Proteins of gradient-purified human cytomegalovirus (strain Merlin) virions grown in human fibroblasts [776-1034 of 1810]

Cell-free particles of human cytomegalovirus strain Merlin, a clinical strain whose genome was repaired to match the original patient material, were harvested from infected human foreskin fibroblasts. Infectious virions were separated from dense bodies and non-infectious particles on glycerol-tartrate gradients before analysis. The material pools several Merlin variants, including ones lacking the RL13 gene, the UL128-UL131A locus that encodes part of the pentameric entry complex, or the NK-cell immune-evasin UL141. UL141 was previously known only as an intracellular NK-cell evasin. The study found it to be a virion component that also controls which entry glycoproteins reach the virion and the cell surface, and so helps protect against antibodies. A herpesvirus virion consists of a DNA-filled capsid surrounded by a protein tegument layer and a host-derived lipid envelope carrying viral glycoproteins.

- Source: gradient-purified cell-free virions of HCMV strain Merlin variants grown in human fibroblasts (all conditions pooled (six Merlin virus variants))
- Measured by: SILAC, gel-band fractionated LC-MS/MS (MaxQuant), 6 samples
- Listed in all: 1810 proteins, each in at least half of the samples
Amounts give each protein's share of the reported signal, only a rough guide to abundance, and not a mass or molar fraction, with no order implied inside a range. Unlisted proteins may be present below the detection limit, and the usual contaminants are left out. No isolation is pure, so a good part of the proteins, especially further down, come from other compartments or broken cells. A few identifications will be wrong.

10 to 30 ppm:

| gene | organism | known location |
| --- | --- | --- |
| ABCF1 | Homo sapiens | cytoplasm and nucleus |
| ACADM | Homo sapiens | mitochondrion |
| ACADVL | Homo sapiens | mitochondrion |
| ACO2 | Homo sapiens | mitochondrion |
| ACP1 | Homo sapiens | cytoplasm |
| ACSL4 | Homo sapiens | mitochondrion and peroxisome |
| AHSA1 | Homo sapiens | cytoplasm and cytosol |
| AIMP1 | Homo sapiens | nucleus and cytoplasm |
| AK1 | Homo sapiens | cytoplasm |
| AKR1A1 | Homo sapiens | cytoplasm and cytosol |
| AKR7A2/AKR7L | Homo sapiens | mitochondrion and Golgi |
| ALDH1B1 | Homo sapiens | mitochondrion |
| ALDH7A1 | Homo sapiens | cytoplasm and cytosol |
| AP1S1 | Homo sapiens | Golgi and cytoplasmic vesicle membrane |
| AP2S1 | Homo sapiens | cell membrane and membrane |
| AP3D1 | Homo sapiens | cytoplasm and Golgi |
| APOE | Homo sapiens | secreted and extracellular space |
| ARCN1 | Homo sapiens | cytoplasm and Golgi |
| ARFGEF1 | Homo sapiens | cytoplasm and perinuclear region |
| ARL8B | Homo sapiens | late endosome membrane and lysosome |
| ARPC5 | Homo sapiens | cytoplasm and cytoskeleton |
| ARPC5L | Homo sapiens | cytoplasm and cytoskeleton |
| ASNS | Homo sapiens |  |
| ASPH | Homo sapiens | endoplasmic reticulum and sarcoplasmic reticulum membrane |
| ATAD3A/ATAD3B | Homo sapiens | mitochondrion |
| ATP5ME | Homo sapiens | mitochondrion |
| ATP5MF | Homo sapiens | mitochondrion |
| ATP6V0D1 | Homo sapiens | membrane and lysosome |
| ATXN10 | Homo sapiens | cytoplasm and perinuclear region |
| BCAP31 | Homo sapiens | endoplasmic reticulum |
| BLVRA | Homo sapiens | cytoplasm and cytosol |
| CAPG | Homo sapiens | nucleus and cytoplasm |
| CDK1 | Homo sapiens | nucleus and cytoplasm |
| CFL2 | Homo sapiens | nucleus and cytoplasm |
| CHCHD3 | Homo sapiens | mitochondrion and cytoplasm |
| CHMP4B | Homo sapiens | cytoplasm and cytosol |
| CHP1 | Homo sapiens | nucleus and cytoplasm |
| CLN3 | Homo sapiens | lysosome and late endosome |
| CLU | Homo sapiens | secreted and cytoplasm |
| CMBL | Homo sapiens | cytoplasm and cytosol |
| CMPK1 | Homo sapiens | nucleus and cytoplasm |
| COASY | Homo sapiens | cytoplasm and mitochondrion |
| COL18A1 | Homo sapiens | secreted and extracellular space |
| COL4A2 | Homo sapiens | secreted and extracellular space |
| COMT | Homo sapiens | cytoplasm and cell membrane |
| COPS4 | Homo sapiens | cytoplasm and nucleus |
| COPS8 | Homo sapiens | cytoplasm and nucleus |
| CORO1B | Homo sapiens | cytoplasm and cytoskeleton |
| COTL1 | Homo sapiens | cytoplasm and cytoskeleton |
| COX5B | Homo sapiens | mitochondrion |
| CRK | Homo sapiens | cytoplasm and cell membrane |
| CRTAP | Homo sapiens | secreted and extracellular space |
| CSDE1 | Homo sapiens | cytoplasm and stress granule |
| CSK | Homo sapiens | cytoplasm and cell membrane |
| CSNK1A1 | Homo sapiens | cytoplasm and cytoskeleton |
| CSNK1D/CSNK1E | Homo sapiens | cytoplasm and nucleus |
| CTTN | Homo sapiens | cytoplasm and cytoskeleton |
| CYB5A | Homo sapiens | endoplasmic reticulum and microsome membrane |
| CYB5B | Homo sapiens | mitochondrion |
| DAZAP1 | Homo sapiens | cytoplasm and nucleus |
| DCTN3 | Homo sapiens | cytoplasm and cytoskeleton |
| DDX3Y | Homo sapiens | cytoplasm and nucleus |
| DHRS7 | Homo sapiens | endoplasmic reticulum |
| DIAPH1 | Homo sapiens | cell membrane and cell projection |
| DNM1L | Homo sapiens | cytoplasm and cytosol |
| DOCK7 | Homo sapiens | cell projection and axon |
| DPM1 | Homo sapiens | endoplasmic reticulum |
| DPM3 | Homo sapiens | endoplasmic reticulum |
| EEF1B2 | Homo sapiens |  |
| EEF1E1 | Homo sapiens | cytoplasm and cytosol |
| EIF2A | Homo sapiens |  |
| EIF3K | Homo sapiens | nucleus and cytoplasm |
| EIF4A2 | Homo sapiens |  |
| EIF4E | Homo sapiens | cytoplasm and p-body |
| EIF4H | Homo sapiens | cytoplasm and perinuclear region |
| EIF6 | Homo sapiens | cytoplasm and nucleus |
| EMILIN1 | Homo sapiens | secreted and extracellular space |
| ENO2 | Homo sapiens | cytoplasm and cell membrane |
| ERLIN1 | Homo sapiens | endoplasmic reticulum |
| ETF1 | Homo sapiens | cytoplasm |
| ETHE1 | Homo sapiens | cytoplasm and nucleus |
| EXOC4 | Homo sapiens | midbody and midbody ring |
| FAF2 | Homo sapiens | cytoplasm and lipid droplet |
| FAM98A | Homo sapiens |  |
| FERMT2 | Homo sapiens | cytoplasm and cell cortex |
| FH | Homo sapiens | mitochondrion and cytoplasm |
| FKBP1A | Homo sapiens | cytoplasm and cytosol |
| FLII | Homo sapiens | nucleus and cytoplasm |
| FLOT1 | Homo sapiens | cell membrane and endosome |
| GFUS | Homo sapiens |  |
| GLG1 | Homo sapiens | Golgi and cytoplasm |
| GLS | Homo sapiens | mitochondrion and cytoplasm |
| GMPPA | Homo sapiens | cytoplasm |
| GNA11 | Homo sapiens | cell membrane and cytoplasm |
| GNA13 | Homo sapiens | cell membrane and melanosome |
| GNAI3 | Homo sapiens | cytoplasm and cell membrane |
| GOT1 | Homo sapiens | cytoplasm |
| GPS1 | Homo sapiens | cytoplasm and nucleus |
| GPX1 | Homo sapiens | cytoplasm and mitochondrion |
| GRHPR | Homo sapiens |  |
| GSK3B | Homo sapiens | cytoplasm and nucleus |
| GSPT1/GSPT2 | Homo sapiens |  |
| GSTM2 | Homo sapiens | cytoplasm |
| H2AC18/H2AC20 | Homo sapiens | nucleus and chromosome |
| HNRNPD | Homo sapiens | nucleus and cytoplasm |
| HNRNPF | Homo sapiens | nucleus and nucleoplasm |
| HNRNPH3 | Homo sapiens | nucleus |
| HRAS | Homo sapiens | cell membrane and Golgi |
| IDH1 | Homo sapiens | cytoplasm and cytosol |
| IDH3B | Homo sapiens | mitochondrion |
| IFIT1 | Homo sapiens | cytoplasm |
| IFIT3 | Homo sapiens | cytoplasm and mitochondrion |
| IGF2BP3 | Homo sapiens | nucleus and cytoplasm |
| ILK | Homo sapiens | cell junction and focal adhesion |
| ISG15 | Homo sapiens | cytoplasm and secreted |
| IST1 | Homo sapiens | cytoplasmic vesicle and cytoplasm |
| ITGA3 | Homo sapiens | cell membrane and cell projection |
| ITGAV | Homo sapiens | cell membrane and cell junction |
| KDSR | Homo sapiens | endoplasmic reticulum |
| KHSRP | Homo sapiens | nucleus and cytoplasm |
| KLC1 | Homo sapiens | cell projection and growth cone |
| KPNA6 | Homo sapiens |  |
| LAMB1 | Homo sapiens | secreted and extracellular space |
| LRPAP1 | Homo sapiens | rough endoplasmic reticulum lumen and endoplasmic reticulum |
| MACROH2A1 | Homo sapiens | nucleus and chromosome |
| MANF | Homo sapiens | secreted and endoplasmic reticulum |
| MARCKS | Homo sapiens | cell membrane and cytoplasm |
| MAT2A | Homo sapiens |  |
| MESD | Homo sapiens | endoplasmic reticulum |
| MIF | Homo sapiens | secreted and cytoplasm |
| MPDU1 | Homo sapiens | membrane |
| MRC2 | Homo sapiens | membrane |
| MX1 | Homo sapiens | cytoplasm and endoplasmic reticulum |
| MYDGF | Homo sapiens | secreted and endoplasmic reticulum |
| MYLK | Homo sapiens | cytoplasm and cell projection |
| NCEH1 | Homo sapiens | cell membrane and microsome |
| NCKAP1 | Homo sapiens | cell membrane and cell projection |
| NCSTN | Homo sapiens | membrane and cytoplasmic vesicle membrane |
| NDRG1 | Homo sapiens | cytoplasm and cytosol |
| NDUFS3 | Homo sapiens | mitochondrion |
| NIBAN2 | Homo sapiens | cytoplasm and cytosol |
| NID2 | Homo sapiens | secreted and extracellular space |
| ORMDL2/ORMDL1 | Homo sapiens | endoplasmic reticulum |
| OTUB1 | Homo sapiens | cytoplasm |
| P4HA2 | Homo sapiens | endoplasmic reticulum |
| PALLD | Homo sapiens | cytoplasm and cytoskeleton |
| PARK7 | Homo sapiens | cell membrane and cytoplasm |
| PCK2 | Homo sapiens | mitochondrion |
| PCNA | Homo sapiens | nucleus |
| PDCD6 | Homo sapiens | endoplasmic reticulum and cytoplasmic vesicle |
| PDHB | Homo sapiens | mitochondrion |
| PEPD | Homo sapiens |  |
| PFKM | Homo sapiens | cytoplasm |
| PGLS | Homo sapiens | cytoplasm |
| PGM1 | Homo sapiens | cytoplasm |
| PLAA | Homo sapiens | nucleus and cytoplasm |
| PLAT | Homo sapiens | secreted and extracellular space |
| PLD3 | Homo sapiens | endoplasmic reticulum and lysosome |
| PLIN3 | Homo sapiens | lipid droplet and endosome membrane |
| PLOD2 | Homo sapiens | rough endoplasmic reticulum membrane |
| PLOD3 | Homo sapiens | rough endoplasmic reticulum and endoplasmic reticulum |
| PPP6C | Homo sapiens | mitochondrion and cytoplasm |
| PRAF2 | Homo sapiens | endosome membrane |
| PRDX3 | Homo sapiens | mitochondrion and cytoplasm |
| PRPF19 | Homo sapiens | nucleus and nucleoplasm |
| PRPS1/PRPS1L1 | Homo sapiens |  |
| PRSS23 | Homo sapiens | secreted |
| PSAT1 | Homo sapiens |  |
| PSMA1 | Homo sapiens | cytoplasm and nucleus |
| PSMA3 | Homo sapiens | cytoplasm and nucleus |
| PSMA4 | Homo sapiens | cytoplasm and nucleus |
| PSMA5 | Homo sapiens | cytoplasm and nucleus |
| PSMB1 | Homo sapiens | cytoplasm and nucleus |
| PSMB2 | Homo sapiens | cytoplasm and nucleus |
| PSMB5 | Homo sapiens | cytoplasm and nucleus |
| PSMB6 | Homo sapiens | cytoplasm and nucleus |
| PSMD4 | Homo sapiens |  |
| PTGES3 | Homo sapiens | cytoplasm |
| RAB34 | Homo sapiens | cytoplasm and Golgi |
| RAB35 | Homo sapiens | cell membrane and membrane |
| RAB8A | Homo sapiens | cell membrane and Golgi |
| RALB | Homo sapiens | cell membrane and midbody |
| RANBP1 | Homo sapiens |  |
| RDH11 | Homo sapiens | endoplasmic reticulum |
| RER1 | Homo sapiens | Golgi |
| RHOA | Homo sapiens | cell membrane and cytoplasm |
| ROCK2 | Homo sapiens | cytoplasm and cell membrane |
| RPL19 | Homo sapiens | cytoplasm |
| RPL23A | Homo sapiens | cytoplasm and nucleus |
| RPL38 | Homo sapiens | cytoplasm |
| RPS12 | Homo sapiens | cytoplasm and nucleus |
| RRAS2 | Homo sapiens | cell membrane and Golgi |
| RRBP1 | Homo sapiens | endoplasmic reticulum |
| RTN3 | Homo sapiens | endoplasmic reticulum and Golgi |
| RTRAF | Homo sapiens | nucleus and cytoplasm |
| S100A4 | Homo sapiens | secreted and nucleus |
| SACM1L | Homo sapiens | endoplasmic reticulum and Golgi |
| SBDS | Homo sapiens | cytoplasm and nucleus |
| SCYL1 | Homo sapiens | cytoplasm and cytoskeleton |
| SDHB | Homo sapiens | mitochondrion |
| SEC11A | Homo sapiens | endoplasmic reticulum |
| SEC23IP | Homo sapiens | cytoplasmic vesicle and copii-coated vesicle membrane |
| SEL1L | Homo sapiens | endoplasmic reticulum |
| SERPINB6 | Homo sapiens | cytoplasm |
| SFPQ | Homo sapiens | nucleus and cytoplasm |
| SFXN3 | Homo sapiens | mitochondrion |
| SGTA | Homo sapiens | cytoplasm and nucleus |
| SLC1A4 | Homo sapiens | membrane and melanosome |
| SLC25A1 | Homo sapiens | mitochondrion |
| SLC25A11 | Homo sapiens | mitochondrion |
| SLC25A13 | Homo sapiens | mitochondrion |
| SLC25A24 | Homo sapiens | mitochondrion |
| SLC38A1 | Homo sapiens | cell membrane |
| SLC38A2 | Homo sapiens | cell membrane |
| SMAD2 | Homo sapiens | cytoplasm and nucleus |
| SNX2 | Homo sapiens | early endosome membrane and cell projection |
| SNX3 | Homo sapiens | early endosome and cytoplasmic vesicle |
| SPCS1 | Homo sapiens | endoplasmic reticulum |
| SPRYD7 | Homo sapiens |  |
| SQSTM1 | Homo sapiens | cytoplasmic vesicle and autophagosome |
| SRC | Homo sapiens | cell membrane and mitochondrion |
| SRI | Homo sapiens | cytoplasm and sarcoplasmic reticulum membrane |
| SRM | Homo sapiens |  |
| SRP68 | Homo sapiens | cytoplasm and nucleus |
| SRSF7 | Homo sapiens | nucleus and cytoplasm |
| STT3B | Homo sapiens | endoplasmic reticulum |
| STX6 | Homo sapiens | Golgi and recycling endosome membrane |
| SUGT1 | Homo sapiens | cytoplasm and nucleus |
| SWAP70 | Homo sapiens | cytoplasm and cell membrane |
| SYNGR1 | Homo sapiens | cytoplasmic vesicle and secretory vesicle |
| TBCD | Homo sapiens | cell junction and tight junction |
| TIMP1 | Homo sapiens | secreted |
| TM9SF1 | Homo sapiens | lysosome and cytoplasmic vesicle |
| TM9SF4 | Homo sapiens | membrane and Golgi |
| TMX3 | Homo sapiens | endoplasmic reticulum |
| TNC | Homo sapiens | secreted and extracellular space |
| TPBG | Homo sapiens | cell membrane |
| TPT1 | Homo sapiens | cytoplasm |
| TRIM25 | Homo sapiens | cytoplasm and stress granule |
| TRIOBP | Homo sapiens | nucleus and cytoplasm |
| TSPO | Homo sapiens | mitochondrion |
| TST | Homo sapiens | mitochondrion |
| TUBA4A | Homo sapiens | cytoplasm and cytoskeleton |
| TXNL1 | Homo sapiens | cytoplasm and nucleus |
| UBA6 | Homo sapiens |  |
| UL131A | Human cytomegalovirus | virion membrane |
| UL140 | Human cytomegalovirus | host membrane |
| UL145 | Human cytomegalovirus |  |
| UL54 | Human cytomegalovirus | host nucleus |
| UL70 | Human cytomegalovirus | host nucleus |
| UNC45A | Homo sapiens | cytoplasm and perinuclear region |
| US24 | Human cytomegalovirus | virion tegument |
| US9 | Human cytomegalovirus | host endoplasmic reticulum membrane and host cytoplasm |
| USP14 | Homo sapiens | cytoplasm and cell membrane |
| USP5 | Homo sapiens | cytoplasm and stress granule |
| VPS16 | Homo sapiens | late endosome membrane and lysosome |
| VPS45 | Homo sapiens | Golgi and endosome membrane |
| WFS1 | Homo sapiens | endoplasmic reticulum and cytoplasmic vesicle |
| YKT6 | Homo sapiens | cytoplasm and cytosol |